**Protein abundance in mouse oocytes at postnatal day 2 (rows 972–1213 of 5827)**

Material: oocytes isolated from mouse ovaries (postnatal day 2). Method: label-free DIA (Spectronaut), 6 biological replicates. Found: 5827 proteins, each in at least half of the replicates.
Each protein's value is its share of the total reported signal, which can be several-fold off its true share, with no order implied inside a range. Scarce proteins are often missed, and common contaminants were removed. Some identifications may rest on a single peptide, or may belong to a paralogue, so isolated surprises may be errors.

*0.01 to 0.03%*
- 1700013H16Rik RIKEN cDNA 1700013H16 gene [Q9DAC5]
- Aars1 Alanine--tRNA ligase, cytoplasmic [Q8BGQ7]
- Acadm Medium-chain specific acyl-CoA dehydrogenase, mitochondrial [P45952]
- Acadvl Very long-chain specific acyl-CoA dehydrogenase, mitochondrial [P50544]
- Acat2 Acetyl-CoA acetyltransferase, cytosolic [Q8CAY6]
- Acin1 Apoptotic chromatin condensation inducer in the nucleus [Q9JIX8]
- Acsl1 Long-chain-fatty-acid--CoA ligase 1 [P41216]
- Acss2 Acetyl-coenzyme A synthetase, cytoplasmic [Q9QXG4]
- Adh1 Alcohol dehydrogenase 1 [P00329]
- Adpgk ADP-dependent glucokinase [Q8VDL4]
- Adprh ADP-ribosylhydrolase ARH1 [P54923]
- Agfg1 Arf-GAP domain and FG repeat-containing protein 1 [Q8K2K6]
- Aldh5a1 Succinate-semialdehyde dehydrogenase, mitochondrial [Q8BWF0]
- Aldoc Fructose-bisphosphate aldolase C [P05063]
- Amdhd2 N-acetylglucosamine-6-phosphate deacetylase [Q8JZV7]
- Ap1m1 AP-1 complex subunit mu-1 [P35585]
- Ap2a1 AP-2 complex subunit alpha-1 [P17426]
- Arl2 ADP-ribosylation factor-like protein 2 [Q9D0J4]
- Arl8b ADP-ribosylation factor-like protein 8B [Q9CQW2]
- Armc10 Armadillo repeat-containing protein 10 [Q9D0L7]
- Atp5pb ATP synthase peripheral stalk subunit b, mitochondrial [Q9CQQ7]
- Atp6v0d1 V-type proton ATPase subunit d 1 [P51863]
- Bag6 Large proline-rich protein BAG6 [Q9Z1R2]
- Bckdha 2-oxoisovalerate dehydrogenase subunit alpha [Q3U3J1]
- Bckdhb 2-oxoisovalerate dehydrogenase subunit beta, mitochondrial [Q6P3A8]
- Bcl9 B-cell CLL/lymphoma 9 protein [Q9D219]
- Bclaf1 Bcl-2-associated transcription factor 1 [Q8K019]
- Bnip1 Vesicle transport protein SEC20 [Q6QD59]
- Bzw1 eIF5-mimic protein 2 [Q9CQC6]
- Capza1 F-actin-capping protein subunit alpha-1 [P47753]
- Ccdc7a Coiled-coil domain-containing protein 7A [Q9D541]
- Cept1 Choline/ethanolaminephosphotransferase 1 [Q8BGS7]
- Chmp3 Charged multivesicular body protein 3 [Q9CQ10]
- Cmc2 COX assembly mitochondrial protein 2 homolog [Q8K199]
- Cnbp CCHC-type zinc finger nucleic acid binding protein [P53996]
- Cnot1 CCR4-NOT transcription complex subunit 1 [Q6ZQ08]
- Cobll1 Cordon-bleu protein-like 1 [Q3UMF0]
- Coq3 Ubiquinone biosynthesis O-methyltransferase, mitochondrial [Q8BMS4]
- Coq9 Ubiquinone biosynthesis protein COQ9, mitochondrial [Q8K1Z0]
- Cpne1 Copine-1 [Q8C166]
- Crabp1 Cellular retinoic acid-binding protein 1 [P62965]
- Csnk2a1 Casein kinase II subunit alpha [Q60737]
- Cstb Cystatin-B [Q62426]
- Dad1 Dolichyl-diphosphooligosaccharide--protein glycosyltransferase subunit DAD1 [P61804]
- Ddhd2 Triacylglycerol hydrolase DDHD2 [Q80Y98]
- Ddrgk1 DDRGK domain-containing protein 1 [Q80WW9]
- Dkc1 H/ACA ribonucleoprotein complex subunit DKC1 [Q9ESX5]
- Dld Dihydrolipoyl dehydrogenase, mitochondrial [O08749]
- Dnaja1 DnaJ homolog subfamily A member 1 [P63037]
- Dnm2 Dynamin GTPase [G3X9G4]
- Dr1 Protein Dr1 [Q91WV0]
- Drg1 Developmentally-regulated GTP-binding protein 1 [P32233]
- Drg2 Developmentally-regulated GTP-binding protein 2 [Q9QXB9]
- Dusp12 Dual specificity protein phosphatase 12 [Q9D0T2]
- Dynll2 Dynein light chain 2, cytoplasmic [Q9D0M5]
- Eif2b2 Translation initiation factor eIF2B subunit beta [Q99LD9]
- Eif2b3 Eukaryotic translation initiation factor 2B, subunit 3 [B1AUN2]
- Eif3h Eukaryotic translation initiation factor 3 subunit H [Q91WK2]
- Eif3j1 Eukaryotic translation initiation factor 3 subunit J-A [Q3UGC7]
- Eif4ebp1 Eukaryotic translation initiation factor 4E-binding protein 1 [Q60876]
- Eif4g3 Eukaryotic translation initiation factor 4 gamma 3 [A0A0N4SVL0]
- Eif4h Eukaryotic translation initiation factor 4H [Q9WUK2]
- Emc6 ER membrane protein complex subunit 6 [Q9CQW0]
- Erp29 Endoplasmic reticulum resident protein 29 [P57759]
- Exosc6 Exosome complex component MTR3 [Q8BTW3]
- Fam136a Protein FAM136A [Q9CR98]
- Fam162a Protein FAM162A [Q9D6U8]
- Farsa Phenylalanine--tRNA ligase alpha subunit [Q8C0C7]
- Fbxw28 F-box and WD-40 domain protein 28 [Q3UPQ4]
- Fis1 Mitochondrial fission 1 protein [Q9CQ92]
- Galk1 Galactokinase [Q9R0N0]
- Gatd1 Glutamine amidotransferase-like class 1 domain-containing protein 1 [Q8BFQ8]
- Gbe1 1,4-alpha-glucan-branching enzyme [Q9D6Y9]
- Gcna Germ cell nuclear acidic protein [A0A1D9BZF0]
- Glo1 Lactoylglutathione lyase [Q9CPU0]
- Glod4 Glyoxalase domain-containing protein 4 [Q9CPV4]
- Glrx5 Glutaredoxin-related protein 5, mitochondrial [Q80Y14]
- Glud1 Glutamate dehydrogenase 1, mitochondrial [P26443]
- Gspt1 Eukaryotic peptide chain release factor GTP-binding subunit ERF3A [Q8R050]
- Gspt2 Eukaryotic peptide chain release factor GTP-binding subunit ERF3B [Q149F3]
- H1-3 Histone H1.3 [P43277]
- Hadh Hydroxyacyl-coenzyme A dehydrogenase, mitochondrial [Q61425]
- Hcfc1 Host cell factor 1 [Q61191]
- Hdgf Hepatoma-derived growth factor [P51859]
- Hdlbp Vigilin [Q8VDJ3]
- Hint2 Adenosine 5'-monophosphoramidase HINT2 [Q9D0S9]
- Hip1r Huntingtin-interacting protein 1-related protein [Q9JKY5]
- Hnrnpa0 Heterogeneous nuclear ribonucleoprotein A0 [Q9CX86]
- Hook3 Protein Hook homolog 3 [Q8BUK6]
- Hsd17b4 Peroxisomal multifunctional enzyme type 2 [P51660]
- Hsd17b8 (3R)-3-hydroxyacyl-CoA dehydrogenase [P50171]
- Idh1 Isocitrate dehydrogenase [NADP] cytoplasmic [O88844]
- Igbp1 Immunoglobulin-binding protein 1 [Q61249]
- Ik Protein Red [Q9Z1M8]
- Inpp5f Phosphatidylinositide phosphatase SAC2 [Q8CDA1]
- Ireb2 Iron-responsive element-binding protein 2 [Q811J3]
- Kpna2 Importin subunit alpha-1 [P52293]
- Lage3 EKC/KEOPS complex subunit Lage3 [Q9CR70]
- Lamtor4 Ragulator complex protein LAMTOR4 [Q8CF66]
- Lancl1 Glutathione S-transferase LANCL1 [O89112]
- Larp4b La-related protein 4B [Q6A0A2]
- Lipt2 Octanoyl-[acyl-carrier-protein]:protein N-octanoyltransferase LIPT2, mitochondrial [Q9D009]
- Lmo7 LIM domain only 7 [F6TFN2]
- Lsm4 U6 snRNA-associated Sm-like protein LSm4 [Q9QXA5]
- Lsm5 U6 snRNA-associated Sm-like protein LSm5 [P62322]
- Luc7l2 Putative RNA-binding protein Luc7-like 2 [Q7TNC4]
- Macrod1 ADP-ribose glycohydrolase MACROD1 [Q922B1]
- Map4 Microtubule-associated protein 4 [P27546]
- Mars1 Methionine--tRNA ligase, cytoplasmic [Q68FL6]
- Mcm4 DNA replication licensing factor MCM4 [P49717]
- Metap2 Methionine aminopeptidase 2 [O08663]
- Mettl26 Methyltransferase-like 26 [Q9DCS2]
- Micu2 Calcium uptake protein 2, mitochondrial [Q8CD10]
- Mocs3 Adenylyltransferase and sulfurtransferase MOCS3 [A2BDX3]
- Mrps28 Small ribosomal subunit protein bS1m [Q9CY16]
- Msto1 Protein misato homolog 1 [Q2YDW2]
- Mthfd1 C-1-tetrahydrofolate synthase, cytoplasmic [Q922D8]
- Myh11 Myosin-11 [A0A338P6K2]
- Nap1l1 Nucleosome assembly protein 1-like 1 [P28656]
- Napa Alpha-soluble NSF attachment protein [Q9DB05]
- Ndufa10 NADH dehydrogenase [ubiquinone] 1 alpha subcomplex subunit 10, mitochondrial [Q99LC3]
- Ndufb1 NADH dehydrogenase [ubiquinone] 1 beta subcomplex subunit 1 [P0DN34]
- Ndufs5 NADH dehydrogenase [ubiquinone] iron-sulfur protein 5 [Q99LY9]
- Ndufv2 NADH dehydrogenase [ubiquinone] flavoprotein 2, mitochondrial [Q9D6J6]
- Ndufv3 NADH dehydrogenase [ubiquinone] flavoprotein 3, mitochondrial [Q3U422]
- Necap1 Adaptin ear-binding coat-associated protein 1 [Q9CR95]
- Necap2 Adaptin ear-binding coat-associated protein 2 [Q9D1J1]
- Nfs1 Cysteine desulfurase [Q9Z1J3]
- Nmt1 Glycylpeptide N-tetradecanoyltransferase 1 [O70310]
- Nomo1 BOS complex subunit NOMO1 [Q6GQT9]
- Nop56 Nucleolar protein 56 [Q9D6Z1]
- Nt5c2 Cytosolic purine 5'-nucleotidase [Q3V1L4]
- Nt5c3b 7-methylguanosine phosphate-specific 5'-nucleotidase [Q3UFY7]
- Nubpl Iron-sulfur cluster transfer protein NUBPL [Q9CWD8]
- Nucb1 Nucleobindin-1 [Q02819]
- Nudt21 Cleavage and polyadenylation specificity factor subunit 5 [Q9CQF3]
- Nup93 Nuclear pore complex protein Nup93 [Q8BJ71]
- Nutf2 Nuclear transport factor 2 [P61971]
- Nxf1 Nuclear RNA export factor 1 [Q99JX7]
- Oat Ornithine aminotransferase, mitochondrial [P29758]
- Ociad1 OCIA domain-containing protein 1 [Q9CRD0]
- Ooep Oocyte-expressed protein homolog [Q9CWE6]
- Opa1 Dynamin-like GTPase OPA1, mitochondrial [P58281]
- Osgep tRNA N6-adenosine threonylcarbamoyltransferase [Q8BWU5]
- Pabpc1l Polyadenylate-binding protein 1-like [A2A5N3]
- Pafah1b1 Platelet-activating factor acetylhydrolase IB subunit beta [P63005]
- Parg Poly(ADP-ribose) glycohydrolase [O88622]
- Parp1 Poly [ADP-ribose] polymerase [Q921K2]
- Pcm1 Pericentriolar material 1 protein [Q9R0L6]
- Pdhx Pyruvate dehydrogenase protein X component, mitochondrial [Q8BKZ9]
- Pgm3 Phosphoacetylglucosamine mutase [Q9CYR6]
- Pin1 Peptidyl-prolyl cis-trans isomerase NIMA-interacting 1 [Q9QUR7]
- Pmf1 Polyamine-modulated factor 1 [Q9CPV5]
- Pmm1 Phosphomannomutase 1 [O35621]
- Pmpcb Mitochondrial-processing peptidase subunit beta [Q9CXT8]
- Pnpo Pyridoxine-5'-phosphate oxidase [Q91XF0]
- Polr2c DNA-directed RNA polymerase II subunit RPB3 [P97760]
- Polr2m DNA-directed RNA polymerase II subunit GRINL1A [A0A3B2WBC6]
- Ppih Peptidyl-prolyl cis-trans isomerase [A2BGI8]
- Ppp1ca Serine/threonine-protein phosphatase PP1-alpha catalytic subunit [P62137]
- Prdx6 Peroxiredoxin-6 [Q6GT24]
- Prpf6 Pre-mRNA-processing factor 6 [Q91YR7]
- Prune1 Exopolyphosphatase PRUNE1 [Q8BIW1]
- Psma1 Proteasome subunit alpha type-1 [Q9R1P4]
- Psma4 Proteasome subunit alpha type-4 [Q9R1P0]
- Psmd7 26S proteasome non-ATPase regulatory subunit 7 [P26516]
- Psme3 Proteasome activator complex subunit 3 [P61290]
- Pygb Glycogen phosphorylase, brain form [Q8CI94]
- Rab18 Ras-related protein Rab-18 [P35293]
- Rabl3 Rab-like protein 3 [Q9D4V7]
- Rbm14 RNA-binding protein 14 [Q8C2Q3]
- Rbm17 Splicing factor 45 [Q8JZX4]
- Relch RAB11-binding protein RELCH [Q148V7]
- Rfc4 Replication factor C subunit 4 [Q99J62]
- Rfx7 DNA-binding protein RFX7 [F8VPJ6]
- Rhpn2 Rhophilin-2 [Q8BWR8]
- Rpa3 Replication protein A 14 kDa subunit [Q9CQ71]
- Rpl36 Large ribosomal subunit protein eL36 [P47964]
- Rplp2 Large ribosomal subunit protein P2 [P99027]
- Rps10 Small ribosomal subunit protein eS10 [P63325]
- Rps21 Small ribosomal subunit protein eS21 [Q9CQR2]
- Rps6ka3 Ribosomal protein S6 kinase alpha-3 [P18654]
- Rtn4 Reticulon-4 [Q99P72]
- RTRAF RNA transcription, translation and transport factor protein [Q9CQE8]
- Sdhd Succinate dehydrogenase [ubiquinone] cytochrome b small subunit, mitochondrial [Q9CXV1]
- Sec13 Protein SEC13 homolog [Q9D1M0]
- Sec31b Protein transport protein Sec31B [Q3TZ89]
- Sec62 Translocation protein SEC62 [Q8BU14]
- Sf3a3 Splicing factor 3A subunit 3 [Q9D554]
- Sf3b4 Splicing factor 3B subunit 4 [Q8QZY9]
- Sgta Small glutamine-rich tetratricopeptide repeat-containing protein alpha [Q8BJU0]
- Shmt1 Serine hydroxymethyltransferase, cytosolic [P50431]
- Skp1 S-phase kinase-associated protein 1 [E9PUV4]
- Slc25a11 Mitochondrial 2-oxoglutarate/malate carrier protein [Q9CR62]
- Slc30a7 Zinc transporter 7 [Q9JKN1]
- Snrpd1 Small nuclear ribonucleoprotein Sm D1 [P62315]
- Snrpf Small nuclear ribonucleoprotein F [P62307]
- Sod1 Superoxide dismutase [Cu-Zn] [P08228]
- Srbd1 S1 RNA-binding domain-containing protein 1 [F8WGW3]
- Srp14 Signal recognition particle 14 kDa protein [P16254]
- Srp68 Signal recognition particle subunit SRP68 [Q8BMA6]
- Srpk1 SRSF protein kinase 1 [O70551]
- Srsf6 Serine/arginine-rich splicing factor 6 [Q3TWW8]
- Strn Striatin [O55106]
- Stt3b Dolichyl-diphosphooligosaccharide--protein glycotransferase [A0A0R4J0D3]
- Stub1 E3 ubiquitin-protein ligase CHIP [Q9WUD1]
- Surf4 Surfeit locus protein 4 [Q64310]
- Swi5 DNA repair protein SWI5 homolog [A0A0A0MQ99]
- Sycp3 Synaptonemal complex protein 3 [P70281]
- Sympk Symplekin [Q80X82]
- Synj2bp Synaptojanin-2-binding protein [Q9D6K5]
- Tcerg1 Transcription elongation regulator 1 [Q8CGF7]
- Tfg TFG protein [Q9Z1A1]
- Tfip11 Tuftelin-interacting protein 11 [Q9ERA6]
- Tjp1 Tight junction protein ZO-1 [B9EHJ3]
- Tle6 Transducin-like enhancer protein 6 [Q9WVB3]
- Tlr8 Toll-like receptor 8 [P58682]
- Tmed10 Transmembrane emp24 domain-containing protein 10 [Q9D1D4]
- Tmed9 Transmembrane emp24 domain-containing protein 9 [Q99KF1]
- Tmem11 Transmembrane protein 11, mitochondrial [Q8BK08]
- Tmem126a Transmembrane protein 126A [Q9D8Y1]
- Tmem258 Dolichyl-diphosphooligosaccharide--protein glycosyltransferase subunit TMEM258 [P61166]
- Tmpo Lamina-associated polypeptide 2, isoforms beta/delta/epsilon/gamma [Q61029]
- Tnpo1 Transportin-1 [Q8BFY9]
- Topbp1 DNA topoisomerase 2-binding protein 1 [Q6ZQF0]
- Ttc9c Tetratricopeptide repeat protein 9C [Q810A3]
- Tubb2b Tubulin beta-2B chain [Q9CWF2]
- U2surp U2 snRNP-associated SURP motif-containing protein [Q6NV83]
- Ubap1 Ubiquitin-associated protein 1 [Q8BH48]
- Ube2i SUMO-conjugating enzyme UBC9 [P63280]
- Ubl5 Ubiquitin-like protein 5 [Q9EPV8]
- Uhrf1 E3 ubiquitin-protein ligase UHRF1 [Q8VDF2]
- Usp47 Ubiquitin carboxyl-terminal hydrolase 47 [A0A1L1SV73]
- Usp48 Ubiquitinyl hydrolase 1 [A2ALR9]
- Vma21 Vacuolar ATPase assembly integral membrane protein Vma21 [Q78T54]
- Wbp11 WW domain-binding protein 11 [Q923D5]
- Wdr77 Methylosome protein WDR77 [Q99J09]
- Wdsub1 WD repeat, SAM and U-box domain-containing protein 1 [Q9D0I6]
- Wnk1 Serine/threonine-protein kinase WNK1 [P83741]
- Yipf5 Protein YIPF5 [Q9EQQ2]
- Ykt6 Synaptobrevin homolog YKT6 [Q9CQW1]
- Zp3 Zona pellucida sperm-binding protein 3 [P10761]